## Cyld Ubiquitin carboxyl-terminal hydrolase CYLD, Mus musculus

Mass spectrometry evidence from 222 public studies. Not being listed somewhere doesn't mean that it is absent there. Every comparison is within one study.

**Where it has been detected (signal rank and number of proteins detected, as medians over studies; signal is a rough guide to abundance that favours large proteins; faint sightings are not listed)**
- striatum	rank 970 of 5400 (8 studies, middle half 900 to 1300)
- thalamus	rank 1300 of 8800 (1 study)
- fetal liver HSPCs	rank 860 of 3800 (1 study)
- naive CD4+ T cells	rank 1000 of 4200 (2 studies, 950 to 1100)
- nucleus accumbens	rank 1200 of 3600 (2 studies, 610 to 1700)
- prefrontal cortex	rank 1600 of 5600 (4 studies, 970 to 1800)
- frontal cortex	rank 1600 of 5400 (2 studies, 1000 to 2200)
- T-cell blasts	rank 1500 of 4100 (1 study)
- podocytes	rank 2100 of 7400 (1 study)
- bone marrow neutrophils	rank 1600 of 4200 (1 study)
- cortex	rank 1700 of 4200 (1 study)
- Th2 cells	rank 2200 of 7200 (2 studies, 1200 to 3200)
- cerebral cortex	rank 2100 of 6300 (11 studies, middle half 1400 to 2400)
- B cells	rank 2300 of 6800 (2 studies, 1700 to 2900)
- brain	rank 2100 of 5600 (36 studies, middle half 1800 to 2400)
- lung adenocarcinoma cells	rank 2100 of 5500 (1 study)
- primary neurons	rank 2700 of 9200 (1 study)
- dentate gyrus	rank 2000 of 4700 (1 study)
- MutuDC cells	rank 2300 of 6400 (1 study)
- ML-1 cells	rank 2500 of 7000 (1 study)
- hippocampus	rank 2100 of 4800 (31 studies, middle half 1400 to 2500)
- CD4+ T cells	rank 2600 of 7100 (5 studies, 1700 to 3100)
- lymph node T cells	rank 2700 of 7000 (1 study)
- spermatocytes	rank 2900 of 7000 (1 study)
- spleen T cells	rank 2000 of 3300 (1 study)
- nucleus pulposus	rank 2300 of 4300 (1 study)
- natural killer cells	rank 2400 of 4600 (1 study)
- hypothalamus	rank 2800 of 6200 (6 studies, 2200 to 3900)
- naive CD8+ T cells	rank 2400 of 4700 (2 studies, 2100 to 2800)
- ovary	rank 2700 of 5900 (1 study)
- activated B cells	rank 3100 of 7800 (2 studies, 2700 to 3600)
- midbrain	rank 2500 of 5100 (1 study)
- activated splenocytes	rank 2500 of 5000 (1 study)
- γδT17 cells	rank 2900 of 6100 (1 study)
- activated CD4+ T cells	rank 2700 of 4600 (2 studies, 2400 to 2900)
- forebrain excitatory neurons	rank 2700 of 4700 (1 study)
- spleen B cells	rank 3100 of 5900 (2 studies, 2900 to 3200)
- retina	rank 3400 of 7300 (1 study)
- CD8+ T cells	rank 3300 of 6800 (10 studies, middle half 2700 to 3900)
- embryonic fibroblasts	rank 3300 of 6700 (13 studies, middle half 2700 to 3900)
- lung fibroblasts	rank 3500 of 7100 (1 study)
- cortical neurons	rank 3800 of 8600 (1 study)
- cytotoxic T cells	rank 3400 of 6700 (4 studies, 3100 to 3500)
- testis	rank 4100 of 9600 (2 studies, 3000 to 5300)
- liver	rank 3600 of 7100 (8 studies, middle half 2700 to 5100)
- MH22a cells	rank 3500 of 6300 (1 study)
- cerebellum	rank 3600 of 6600 (5 studies, 2200 to 4500)
- muscle stem cells	rank 3700 of 6900 (1 study)
- pancreatic islets	rank 4100 of 8500 (2 studies, 3900 to 4300)
- LM3 cells	rank 3400 of 5800 (1 study)
- bone marrow-derived macrophages	rank 4000 of 7800 (1 study)
- kidney	rank 4100 of 8200 (2 studies, 2900 to 5200)
- forebrain	rank 3900 of 7600 (1 study)
- microglia	rank 4000 of 7800 (2 studies, 3700 to 4300)
- MIN6 cells	rank 4200 of 8300 (1 study)
- spleen	rank 4100 of 8100 (7 studies, 2400 to 6200)
- marginal zone B cells	rank 3300 of 4900 (1 study)
- left atrium	rank 3500 of 5500 (1 study)
- splenic marginal zone B cells	rank 3300 of 4900 (1 study)
- cortical astrocytes	rank 3800 of 6500 (1 study)
- thymus	rank 4300 of 7900 (2 studies, 3800 to 4900)
- colon epithelial cells	rank 3900 of 6200 (2 studies, 3100 to 4600)
- T cells	rank 4100 of 6800 (2 studies, 4000 to 4200)
- NIH-3T3 cells	rank 4100 of 6800 (2 studies, 4000 to 4200)
- primary myoblasts	rank 3900 of 6000 (1 study)
- splenic red pulp macrophages	rank 4100 of 6400 (1 study)
- glomeruli	rank 5100 of 9700 (1 study)
- RAW264.7 cells	rank 4100 of 6200 (1 study)
- NSC-34 cells	rank 4200 of 6300 (1 study)
- small cell lung cancer cells	rank 4000 of 5700 (1 study)
- diaphragm	rank 4100 of 6100 (1 study)
- stomach	rank 4700 of 7700 (1 study)
- glomerulus	rank 4600 of 7200 (2 studies, 3600 to 5600)
- immortalized bone marrow-derived macrophages	rank 4400 of 6300 (1 study)
- lung	rank 5300 of 9100 (2 studies, 4900 to 5600)
- C2C12 cells	rank 4700 of 7200 (1 study)
- N9 microglia	rank 4400 of 6300 (1 study)
- hepatoma cells	rank 5200 of 8600 (1 study)
- pancreas	rank 4900 of 7400 (2 studies, 4700 to 5100)
- thoracic aorta	rank 5000 of 7900 (1 study)
- pancreatic cancer cells	rank 4800 of 7100 (1 study)
- spinal cord macrophages	rank 5300 of 8400 (1 study)
- IMG microglial cells	rank 5500 of 8300 (1 study)
- blood progenitor cells	rank 5500 of 8300 (1 study)

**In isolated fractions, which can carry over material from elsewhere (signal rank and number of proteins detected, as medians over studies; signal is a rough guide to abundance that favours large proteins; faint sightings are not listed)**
- cerebral cortex, synaptoneurosomes	rank 780 of 8600 (1 study)
- striatum synaptosomes, synaptosomes	rank 620 of 2500 (1 study)
- striatum, synaptic membranes	rank 730 of 3000 (1 study)
- cerebral cortex, cytosol	rank 1500 of 8200 (1 study)
- retina, membranes	rank 1100 of 4200 (1 study)
- striatum, synaptosomes	rank 1700 of 7800 (1 study)
- brain and spinal cord, myelin	rank 1200 of 4400 (1 study)
- hippocampus, cytosol	rank 1800 of 7800 (1 study)
- cerebral cortex, synaptosomes	rank 1700 of 6400 (2 studies, 1400 to 2100)
- hippocampus, synaptosomes	rank 1900 of 6600 (2 studies, 1400 to 2400)

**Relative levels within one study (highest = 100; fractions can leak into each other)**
- brain 100, liver 49, kidney 44
- brain 100, liver 37, kidney 34
- brain 100, spleen 27, lung 22, gonadal adipose tissue 22, down to large intestine 14
- frontal cortex 100, striatum 99, septum 68, hippocampus 68, down to cerebellum 29

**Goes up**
- primary B cells from mouse lymph nodes, activated in culture; rapamycin vs no rapamycin, both with anti-IgM + anti-CD40 + IL-4: 1.7x (n=3)
- brain of C57BL/6J mice; 4 weeks vs 1 week of age: 2.5x (n=9)
- C2C12 mouse myoblast cell lysates; Igf2 GGCT motif deletion vs wild type: 2.6x
- medium conditioned for 24 h by gonadal white adipose tissue adipocytes from high-fat-diet-fed mice; medium from Atg7 knockout adipocytes vs medium from wild type adipocytes, both on high-fat diet: 1.7x (n=4)
- allograft tumors of mouse melanoma cells grown in C57BL/6 mice; Ndufs4 knockout vs non-targeting control: 1.7x (n=4)
- spleen of C57BL/6J mice; 4 weeks vs 1 week of age: 2x (n=10)

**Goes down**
- B cells purified from lymph nodes of adult C57BL/6 mice; anti-IgM (40 h) vs naive: 2x (n=3)
- B cells purified from lymph nodes of adult C57BL/6 mice; anti-IgM + anti-CD40 (40 h) vs naive: 1.5x (n=3)
- B cells purified from lymph nodes of adult C57BL/6 mice; anti-IgM + IL-4 (40 h) vs naive: 1.6x (n=3)
- primary CD4+ T cells from mice transduced with an empty vector; CD3/CD28 activation for 24 h vs non-stimulated, empty vector: 2.1x (n=4)
- primary CD4+ T cells from mice transduced with an empty vector; CD3/CD28 activation for 48 h vs non-stimulated, empty vector: 2x (n=4)
- CD8+ T cells from wild-type mice; CD3/CD28 stimulation for 48 h vs not stimulated, Foxk1 knockout: 1.8x (n=4)
- EpCAM+ colonic epithelial cells sorted from distal colon of C57BL/6 mice; CRM12 C. rodentium-attached cells (6 dpi) vs uninfected: 1.4x (n=3)
- mouse embryonic fibroblasts and early iPSC colonies during reprogramming with Yamanaka factors; CYLD-deficient vs wild-type, day 3 of reprogramming: quantified only in WT day 3 (n=3)
- mouse embryonic fibroblasts and early iPSC colonies during reprogramming with Yamanaka factors; CYLD-deficient vs wild-type, day 4 of reprogramming: quantified only in WT day 4 (n=3)
- mouse embryonic fibroblasts and early iPSC colonies during reprogramming with Yamanaka factors; day 3 vs day 0 of reprogramming, wild-type: 1.9x (n=3)
- sorted male germ cells from mouse testis; early pachytene vs zygotene spermatocytes: 4.4x (n=3)

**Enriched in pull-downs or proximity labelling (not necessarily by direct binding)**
- streptavidin pull-downs of biotinylated proteins from mouse cortical neurons; PSD95 turboID vs cytosolic turboID: 2.2x (n=2)
- streptavidin pull-downs of biotinylated proteins from mouse cortical neurons; Homer1 turboID vs cytosolic turboID: 5.1x (n=2)
- streptavidin pull-downs of biotinylated proteins from mouse cortical neurons; PSD95 turboID vs no turboID: 7.3x (n=2)
- streptavidin pull-downs of biotinylated proteins from cultured mouse embryonic cortical neurons; Myc-BirA*-TRIM9 deltaRING pull-down vs Myc-BirA* alone: 5.3x (n=2)
- streptavidin pull-downs of biotinylated proteins from cultured mouse embryonic cortical neurons; Myc-BirA*-TRIM67 deltaRING pull-down vs Myc-BirA* alone: 2.7x (n=2)
- BioID streptavidin pull-downs from cultured mouse cortical neurons; PSD95 BioID pull-down vs luciferase BioID control: 2.1x (n=3)
- anti-GR ChIP pull-downs from mouse embryonic fibroblasts; anti-GR pull-down vs IgG pull-down, in wild-type cells: quantified only in wild-type GR (n=3)
- biotinylated proteins captured from hippocampal CA1 pyramidal neurons of mice; PSD95 intrabody-TurboID vs control TurboID, wild-type mice, 1 month: 2.4x (n=4)
- biotinylated proteins captured from hippocampal CA1 pyramidal neurons of mice; PSD95 intrabody-TurboID vs control TurboID, wild-type mice, 6 months: 2.6x (n=4)
- biotinylated proteins captured from hippocampal CA1 pyramidal neurons of mice; PSD95 intrabody-TurboID vs control TurboID, AppNL-G-F mice, 6 months: 2.6x (n=4)
- biotinylated proteins captured from hippocampal CA1 of mice; PSD95-TurboID in stratum radiatum vs control TurboID: 2.9x (n=4); this study has 2 more such comparisons
- streptavidin pull-downs of biotinylated proteins from mouse im-PSC-C2 pancreatic fibroblasts; BirA*-ILK proximity labelling vs BirA* control: 2.1x (n=3)
- streptavidin pull-downs from somatosensory cortex of Tlx3-Cre mice (layer 5 IT neurons); PSD-targeted TurboID vs no TurboID: 10x (n=2)
- streptavidin pull-downs from somatosensory cortex of Tlx3-Cre mice (layer 5 IT neurons); PSD-targeted TurboID vs cytoplasmic TurboID: 2.8x (n=3)
- streptavidin pull-downs from somatosensory cortex of Sim1-Cre mice (layer 5 PT neurons); PSD-targeted TurboID vs no TurboID: 5.9x (n=2)
- streptavidin pull-downs from somatosensory cortex of Sim1-Cre mice (layer 5 PT neurons); PSD-targeted TurboID vs cytoplasmic TurboID: 2.2x (n=3)

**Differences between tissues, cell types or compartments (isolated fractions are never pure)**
- Mus musculus; isolated brain endothelial cells vs full brain tissue: 9.1x lower (n=4)
- Mus musculus synaptic membranes; cerebellum vs hippocampus, males: 5.3x lower (n=4)
- Mus musculus; cerebellum vs frontal cortex: 3.5x lower (n=8)
- Mus musculus; dorsal spinal cord vs dorsal root ganglia: 2x higher (n=6)
- Mus musculus; kidney vs brain: 2.3x lower (n=2)
- Mus musculus; kidney vs brain: 3x lower (n=2)
- Mus musculus; liver vs brain: 2x lower (n=2)
- Mus musculus; liver vs brain: 2.7x lower (n=2)
- Mus musculus T-cell blasts; exosomes vs parental cell lysate: 23x lower (n=3)
- Mus musculus T-cell blasts; TIS vs parental cell lysate: 15x lower (n=3)
- Mus musculus T-cell blasts; exosomes vs parental cell lysate: quantified only in CD8 T cells (n=3)

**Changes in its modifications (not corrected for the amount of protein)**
- S129 phosphorylation (Z4YJJ5): hippocampus of adult male C57BL/6N mice; pilocarpine-induced status epilepticus vs mock treatment, both 4 h after, diazepam given to both: 2.1x higher (n=4)
- S129 phosphorylation (Z4YJJ5): hippocampus of adult male C57BL/6N mice; pilocarpine-induced status epilepticus vs mock treatment, both 24 h after, diazepam given to both: 5.1x higher (n=4)
- S13 phosphorylation (Z4YJJ5): hippocampus of adult male C57BL/6N mice; pilocarpine-induced status epilepticus vs mock treatment, both 24 h after, diazepam given to both: 1.5x higher (n=4)
- S395 phosphorylation (Q80TQ2): cortex of 4-6 week-old mice; TrkC D240A;D242A knock-in vs wild type: 1.4x lower (n=4)
- S414 and/or S418 phosphorylation (Q80TQ2): mouse embryonic stem cells (E14TG2a) differentiated towards epiblast-like cells; 30 min of epiblast-like cell induction vs untreated: 2.6x lower (n=4)
- S414 and/or S418 phosphorylation (Q80TQ2): mouse embryonic stem cells (E14TG2a) differentiated towards epiblast-like cells; 1 h of epiblast-like cell induction vs untreated: 4x lower (n=4)
- S414 and/or S418 phosphorylation (Q80TQ2): mouse embryonic stem cells (E14TG2a) differentiated towards epiblast-like cells; 72 h of epiblast-like cell induction vs untreated: 7x lower (n=4)
- S556 phosphorylation (Q80TQ2): cortex of 4-6 week-old mice; TrkC D240A;D242A knock-in vs wild type: 1.4x higher (n=4)